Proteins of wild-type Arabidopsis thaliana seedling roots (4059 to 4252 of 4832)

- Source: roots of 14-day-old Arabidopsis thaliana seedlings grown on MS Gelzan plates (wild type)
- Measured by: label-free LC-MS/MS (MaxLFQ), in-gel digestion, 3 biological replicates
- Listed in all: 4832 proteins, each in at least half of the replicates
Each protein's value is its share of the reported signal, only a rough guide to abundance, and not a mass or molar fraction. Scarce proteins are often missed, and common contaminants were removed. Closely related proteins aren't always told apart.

PAO5 (Probable polyamine oxidase 5): 15 ppm; At5g16150 (Plastidic glucose transporter 4): 15 ppm; NAPRT2 (Nicotinate phosphoribosyltransferase 2): 15 ppm; UGT79B4 (UDP-glycosyltransferase 79B4): 15 ppm; CYP71B34 (Cytochrome P450 71B34): 15 ppm; OTU1 (OVARIAN TUMOR DOMAIN-containing deubiquitinating enzyme 1): 15 ppm; GRXS17 (Monothiol glutaredoxin-S17): 15 ppm; At1g26170 (ARM repeat superfamily protein): 15 ppm; NCS6 (Cytoplasmic tRNA 2-thiolation protein 1): 15 ppm; At2g01070 (Lung seven transmembrane receptor family protein): 15 ppm; At3g14920 (Peptide N-acetyl-beta-D-glucosaminyl asparaginase amidase A N-terminal domain-containing protein): 15 ppm; At1g55980 (FAD/NAD(P)-binding oxidoreductase family protein): 15 ppm; MNS2 (Mannosyl-oligosaccharide 1,2-alpha-mannosidase MNS2): 15 ppm; MAP65-2 (65-kDa microtubule-associated protein 2): 15 ppm; At5g14050 (U3 small nucleolar RNA-associated protein 18 homolog): 15 ppm; ATG4B (Cysteine protease ATG4b): 15 ppm; CPK30 (Calcium-dependent protein kinase 30): 15 ppm.
EXLB1 (Expansin-like B1): 15 ppm; MLO2 (MLO-like protein 2): 15 ppm; CDS2 (Phosphatidate cytidylyltransferase 2): 15 ppm; MUG7 (MUSTANG 7): 15 ppm; PUB13 (U-box domain-containing protein 13): 15 ppm; BRCC36A (BRCA1/BRCA2-containing complex 36 homolog A): 15 ppm; At1g52740 (Probable histone H2A variant 3): 15 ppm; RPA1A (Replication protein A 70 kDa DNA-binding subunit A): 15 ppm; AtTRM140a (tRNA methyltransferase 140a): 15 ppm; At5g16120 (Serine aminopeptidase S33 domain-containing protein): 15 ppm; At1g11905 (Endoplasmic reticulum transmembrane protein): 15 ppm; KMS1 (Vacuole membrane protein KMS1): 15 ppm; At3g28670 (At3g28670): 15 ppm; TOT3 (MITOGEN-ACTIVATED PROTEIN KINASE KINASE KINASE KINASE4, TARGET OF TEMPERATURE3): 15 ppm; CLPT1 (ATP-dependent Clp protease ATP-binding subunit CLPT1, chloroplastic): 15 ppm; UGT72E2 (UDP-glycosyltransferase 72E2): 14 ppm; MVD2 (Diphosphomevalonate decarboxylase MVD2, peroxisomal): 14 ppm.
MAEA (Protein MAEA homolog): 14 ppm; SUFE1 (SufE-like protein 1, chloroplastic/mitochondrial): 14 ppm; AtFDB2 (F-Box/DUF295 Brassiceae-specific 2): 14 ppm; VAD1 (Protein VASCULAR ASSOCIATED DEATH 1, chloroplastic): 14 ppm; At3g57940 (RNA cytidine acetyltransferase 2): 14 ppm; At2g04690 (Pyridoxamine 5'-phosphate oxidase family protein): 14 ppm; CDC73 (Protein CDC73 homolog): 14 ppm; AtEH1 (Arabidopsis thaliana EH domain containing protein 1): 14 ppm; ECA3 (Calcium-transporting ATPase 3, endoplasmic reticulum-type): 14 ppm; CYTC-2 (Cytochrome c-2): 14 ppm; At2g23370 (Cyclin delta-3): 14 ppm; At5g28460 (Pentatricopeptide repeat-containing protein At5g28460): 14 ppm; INVE (Alkaline/neutral invertase E, chloroplastic): 14 ppm; At4g21110 (AT4g21110/F7J7_50): 14 ppm; PDP3 (PWWP domain-containing protein 3): 14 ppm; CAF1-6 (Probable CCR4-associated factor 1 homolog 6): 14 ppm; GAPCP2 (Glyceraldehyde-3-phosphate dehydrogenase GAPCP2, chloroplastic): 14 ppm.
rps18 (Small ribosomal subunit protein bS18c): 14 ppm; SYCO (Cysteine--tRNA ligase, chloroplastic/mitochondrial): 14 ppm; ATG101 (Autophagy-related protein 101): 14 ppm; PAE5 (Pectin acetylesterase 5): 14 ppm; ILP1 (Transcriptional repressor ILP1): 14 ppm; PME31 (Pectinesterase 31): 14 ppm; At4g20330 (Transcription initiation factor IIE subunit beta): 14 ppm; At5g38840 (FHA domain-containing protein): 14 ppm; NAP1 (Protein NAP1): 14 ppm; SEU (Transcriptional corepressor SEUSS): 14 ppm; PPC6-1 (Probable protein phosphatase 2C 33): 14 ppm; PRP18a (pre-mRNA processing factor 18a): 14 ppm; SCPL12 (Serine carboxypeptidase-like 12): 14 ppm; AtTPR1 (tetratricopeptide repeat 1): 14 ppm; OM64 (Outer envelope protein 64, mitochondrial): 14 ppm; HCS1 (Biotin--protein ligase 1, chloroplastic): 14 ppm; AHP3 (Histidine-containing phosphotransfer protein 3): 14 ppm.
SAC1 (Phosphatidylinositol-3-phosphatase SAC1): 14 ppm; RPP1B (Large ribosomal subunit protein P1z): 14 ppm; GLU1 (Ferredoxin-dependent glutamate synthase 1, chloroplastic/mitochondrial): 14 ppm; NSUN5 (25S rRNA (cytosine-C(5))-methyltransferase NSUN5): 14 ppm; SMC4 (Structural maintenance of chromosomes protein 4): 14 ppm; At4g36610 ((thale cress) hypothetical protein): 14 ppm; WDL5 (Protein WVD2-like 5): 14 ppm; VCR (Varicose-related protein): 14 ppm; SWAP70: 14 ppm; DBP (Remorin): 14 ppm; At1g55360 (Uncharacterized protein At1g55360): 14 ppm; At2g14835 (Expressed protein): 14 ppm; BBR (E3 ubiquitin ligase BIG BROTHER-related): 14 ppm; At1g27020 (2-oxoadipate dioxygenase/decarboxylase): 14 ppm; DHAPRD (Glycerol-3-phosphate dehydrogenase [NAD(+)] 1, chloroplastic): 14 ppm; At1g55160 (WAS/WASL-interacting family protein): 14 ppm; PGF16 (Polygalacturonase Clade F 16): 14 ppm.
CWINV5 (Beta-fructofuranosidase, insoluble isoenzyme CWINV5): 14 ppm; RTNLB5 (Reticulon-like protein B5): 14 ppm; AtSLP2 (stomatin-like protein 2): 14 ppm; GLO1 (Glycolate oxidase 1): 14 ppm; At1g04780 ((thale cress) hypothetical protein): 14 ppm; At3g58640 (non-specific serine/threonine protein kinase): 14 ppm; CRSP (CO(2)-response secreted protease): 14 ppm; At1g30910 (MOSC domain-containing protein): 14 ppm; At5g17190 (Endoplasmic reticulum transmembrane protein): 14 ppm; NAGLU (Alpha-N-acetylglucosaminidase): 14 ppm; At4g18465 (Probable pre-mRNA-splicing factor ATP-dependent RNA helicase DEAH9): 14 ppm; NDR6 (nuclear Dbf2-related 6): 14 ppm; FKGP (Bifunctional fucokinase/GDP-fucose pyrophosphorylase): 14 ppm; GSTF6 (Glutathione S-transferase F6): 14 ppm; IRX9H (Probable beta-1,4-xylosyltransferase IRX9H): 14 ppm; HAC1 (Protein HIGH ARSENIC CONTENT 1, mitochondrial): 14 ppm; F6'H1 (Feruloyl CoA ortho-hydroxylase 1): 14 ppm.
NRPD2 (DNA-directed RNA polymerases IV and V subunit 2): 14 ppm; At1g73240 (Nucleoporin protein Ndc1-Nup protein): 14 ppm; petC (Cytochrome b6-f complex iron-sulfur subunit, chloroplastic): 14 ppm; BIG1 (Brefeldin A-inhibited guanine nucleotide-exchange protein 1): 14 ppm; At2g24420 (AT2G24420 protein): 14 ppm; At3g08680 (Probable inactive receptor kinase At3g08680): 14 ppm; SCPL27 (Serine carboxypeptidase-like 27): 14 ppm; MAP70.1 (Microtubule-associated protein 70-1): 14 ppm; PUX5 (Plant UBX domain-containing protein 5): 14 ppm; At3g24180 (Non-lysosomal glucosylceramidase): 14 ppm; B'DELTA (Serine/threonine protein phosphatase 2A 55 kDa regulatory subunit B' delta isoform): 14 ppm; NOC2 (Nucleolar complex-associated protein 2): 14 ppm; ZW10 (Centromere/kinetochore protein zw10 homolog): 14 ppm; At1g44835 (YbaK/aminoacyl-tRNA synthetase-associated domain-containing protein): 14 ppm; XI-1 (Myosin-5): 14 ppm; KIN7C (Kinesin-like protein KIN-7C, mitochondrial): 14 ppm; At2g25730 (Zinc finger FYVE domain protein): 14 ppm.
At1g33490 (E3 ubiquitin-protein ligase): 14 ppm; NFXL1 (NF-X1-type zinc finger protein NFXL1): 14 ppm; IOS1 (LRR receptor-like serine/threonine-protein kinase IOS1): 14 ppm; DDB1B (DNA damage-binding protein 1b): 14 ppm; ALKBH10B (RNA demethylase ALKBH10B): 14 ppm; TMS (Tomosyn): 14 ppm; CPK13 (Calcium-dependent protein kinase 13): 14 ppm; atpE (ATP synthase epsilon chain, chloroplastic): 13 ppm; At1g01540 (Probable serine/threonine-protein kinase At1g01540): 13 ppm; At1g56423 (Uncharacterized protein): 13 ppm; WSD7 (Wax ester synthase/diacylglycerol acyltransferase 7): 13 ppm; At4g33945 (Armadillo repeat-containing protein 6): 13 ppm; TOC120 (Translocase of chloroplast 120, chloroplastic): 13 ppm; AMP1 (Probable glutamate carboxypeptidase AMP1): 13 ppm; TFIIB2 (Transcription initiation factor IIB-2): 13 ppm; GSA2 (Glutamate-1-semialdehyde 2,1-aminomutase 2, chloroplastic): 13 ppm; AAAS (Aladin): 13 ppm.
FUT4 (Probable fucosyltransferase 4): 13 ppm; At2g47680 (DExH-box ATP-dependent RNA helicase DExH8): 13 ppm; At2g28310 (Trimethylguanosine synthase (DUF707)): 13 ppm; At3g60910 (S-adenosyl-L-methionine-dependent methyltransferases superfamily protein): 13 ppm; MED16 (Mediator of RNA polymerase II transcription subunit 16): 13 ppm; At5g65540 (Transcription initiation factor TFIID subunit): 13 ppm; MPK2 (Mitogen-activated protein kinase 2): 13 ppm; SQE4 (Squalene epoxidase 4): 13 ppm; SNX2B (Sorting nexin 2B): 13 ppm; TADA (tRNA(adenine(34)) deaminase, chloroplastic): 13 ppm; SPP1 (Probable sucrose-phosphatase 1): 13 ppm; EDR2 (Protein ENHANCED DISEASE RESISTANCE 2): 13 ppm; RH26 (DEAD-box ATP-dependent RNA helicase 26): 13 ppm; RRP41 (Exosome complex component RRP41 homolog): 13 ppm; TRZ3 (tRNase Z TRZ3, mitochondrial): 13 ppm; At3g49725 (GTP-binding protein At3g49725, chloroplastic): 13 ppm; PAH1 (Phosphatidate phosphatase PAH1): 13 ppm.
EngD-2: 13 ppm; PPDK (Pyruvate, phosphate dikinase 1, chloroplastic): 13 ppm; LCB2a (Long chain base biosynthesis protein 2a): 13 ppm; HAKAI (E3 ubiquitin-protein ligase HAKAI homolog): 13 ppm; CYP77A5P (cytochrome P450, family 77, subfamily A, polypeptide 5 pseudogene): 13 ppm; NPY5 (Phototropic-responsive NPH3 family protein NPY5): 13 ppm; RFC4 (Replication factor C subunit 4): 13 ppm; At3g51270 (Serine/threonine-protein kinase RIO2): 13 ppm; GC5 (Golgin candidate 5): 13 ppm; At3g02910 (Putative gamma-glutamylcyclotransferase At3g02910): 13 ppm; At1g30440 (BTB/POZ domain-containing protein At1g30440): 13 ppm; RH32 (DEAD-box ATP-dependent RNA helicase 32): 13 ppm; CAR7 (Protein C2-DOMAIN ABA-RELATED 7): 13 ppm; At1g12160 (Flavin-containing monooxygenase FMO GS-OX-like 1): 13 ppm; MAG2 (RINT1-like protein MAG2): 13 ppm; ASG2 (Protein ALTERED SEED GERMINATION 2): 13 ppm; At3g12640 (RNA binding (RRM/RBD/RNP motifs) family protein): 13 ppm.
At4g37660 (AT4g37660/F19F18_150): 13 ppm; At5g27970 (ARM repeat superfamily protein): 13 ppm; RFC5 (Replication factor C subunit 5): 13 ppm; RH27 (DEAD-box ATP-dependent RNA helicase 27): 13 ppm; HEN1 (Small RNA 2'-O-methyltransferase): 13 ppm; ACBP6 (Acyl-CoA-binding domain-containing protein 6): 13 ppm; At3g13940 (DNA binding / DNA-directed RNA polymerase): 13 ppm; ZDS1 (Zeta-carotene desaturase, chloroplastic/chromoplastic): 13 ppm; BCE2 (Lipoamide acyltransferase component of branched-chain alpha-keto acid dehydrogenase complex, mitochondrial): 13 ppm; CAF1-10 (Probable CCR4-associated factor 1 homolog 10): 13 ppm; GTE4 (Transcription factor GTE4): 13 ppm; ESD4 (Ubiquitin-like-specific protease ESD4): 13 ppm; CAPH (Condensin complex subunit 2): 13 ppm; HPAT3 (Hydroxyproline O-arabinosyltransferase 3): 13 ppm; At3g23180 (HR-like lesion-inducing protein): 13 ppm; At2g47850 (Zinc finger CCCH domain-containing protein 32): 13 ppm; At4g28400 (Probable protein phosphatase 2C 58): 13 ppm.
ACBP2 (Acyl-CoA-binding domain-containing protein 2): 13 ppm; At1g08050 (T6D22.13): 13 ppm; COIL (Coilin): 13 ppm; PDIL5-1 (Protein disulfide-isomerase 5-1): 13 ppm; PPA4 (Soluble inorganic pyrophosphatase 4): 12 ppm; SEC221 (25.3 kDa vesicle transport protein SEC22-1): 12 ppm; POLD2 (DNA polymerase delta small subunit): 12 ppm.